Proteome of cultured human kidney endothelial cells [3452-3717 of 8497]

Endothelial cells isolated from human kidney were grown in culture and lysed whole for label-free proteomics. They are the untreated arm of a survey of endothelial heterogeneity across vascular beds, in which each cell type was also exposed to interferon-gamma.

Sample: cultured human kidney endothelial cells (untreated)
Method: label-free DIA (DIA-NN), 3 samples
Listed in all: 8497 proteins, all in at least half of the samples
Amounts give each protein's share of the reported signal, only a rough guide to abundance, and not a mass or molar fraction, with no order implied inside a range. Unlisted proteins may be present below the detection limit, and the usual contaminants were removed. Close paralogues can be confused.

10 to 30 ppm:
ABHD16A; ABLIM3; ACTBL2; ADAMTSL1; ADNP; AGFG2; AGPAT2; AKAP8L; AKAP9; AMDHD2; ANKRD17; AQR; ARHGAP24; ARHGEF10; ARHGEF12; ARHGEF15; ASAP2; ATG5; BAD; BROX; CALCOCO2; CCDC9; CDC27; CEMIP2; CERT1; CHD2; CHMP2B; CLASP1; CLASP2; CLCC1.
CLN6; CLPTM1L; CNOT9; COG1; COG7; COMMD4; CRYZL1; CUL4A; CUTC; CWF19L1; CYP51A1; DCAF7; DCHS1; DCK; DCUN1D3; DHX8; DIMT1; DIP2A; DIPK2B; DLGAP4; DOCK10; EIF1; EIF1AY/EIF1AX; EIF2D; ELP1; ELP3; EMC10; EMC2; ERGIC3; F13A1.
FADD; FBXO7; FKBP15; FKBP7; FTO; FXN; GADD45GIP1; GASK1B; GBP1; GGA3; GID8; GLIPR2; GNG5; GPAA1; GPD1L; GPRC5A; GSTM2; H1-1; HDAC7; HDDC3; HERC1; HLA-DPB1; HSDL1; HSPA12A; HSPA2; IDH3G; IFIT5; IKBKB; IMP3; INPPL1.
INTS5; IPO8; IRAK3; ITFG1; ITM2B; ITPRIP; JMJD6; KCTD5; KIDINS220; KIF3B; KLHL4; LACTB; LANCL2; LARP7; LCLAT1; LGALS8; LLPH; LRRC17; LSG1; MANSC1; MAP2K4; MAP4K5; MAPK9; MED15; MFAP1; MFF; MFSD1; MINK1; MKRN2; MON2.
MPC2; MRI1; MRM3; MRPL18; MRPL2; MRPL42; MRPL51; MRPL57; MRPS5; MSH2; MXRA7; MYD88; MYO1F/MYO1E; NAT14; NBDY; NCAPG; NCDN; NCOA6; NDUFA11; NDUFC1; NECAP1; NELFA; NELFB; NIFK; NMRAL1; NOP53; NOTCH1; NUDT19; NUDT3; OPA3.
OSTM1; PAAF1; PALS2; PAM16; PARN; PDCL3; PDE2A; PDHX; PDS5B; PEDS1; PHAX; PI4KA; PIP4P1; PLEKHF2; PLRG1; POGLUT2; POLR1D; POLR2G; PPAN; PPIG; PPM1A; PPOX; PPP1R10; PPP1R13L; PPP2CA; PRKCH; PRPSAP1; PRPSAP2; PTBP3; PTRH1.
RAB29; RAB4A; RABL3; RAMAC; RBM26; RBM28; RFC2; RFC5; RGL2; RIGI; RNF149; RNGTT; ROMO1; RPAP3; RPIA; RPRD1B; RRP15; RRP1B; RSRC2; SAAL1; SARS2; SCYL2; SDF2; SEC23B; SEMA6B; SETD7; SHE; SHROOM2; SLC2A3; SLC37A3.
SLC52A2; SMARCC1; SMARCE1; SNX17; SNX29; SPAG7; SPOCK1; SRC; SRPK2; SRRM1; STEAP3; STK10; STRADA; SUPT6H; SUPV3L1; SYAP1; SYNE1; SYTL4; TAF2; TBK1; TCAF1; TCEAL4; TCF12; TELO2; THOC6; TIMM8B; TIMM9; TMEM192; TNIK; TOR1A.
TRAPPC4; TRIM5; TSC2; TSNAX; TSPAN9; TTC21B; TTC9C; TTI1; TUBGCP6; UBE2D2; UBE2O; UBE2Q1; UBQLN4; UBR5; UBXN7; VPS36; VPS53; WDR37; XAB2; YIF1A; YIPF3; YTHDC1; ZC3HC1; ZCCHC8; ZDHHC5; ZMIZ2/ZMIZ1.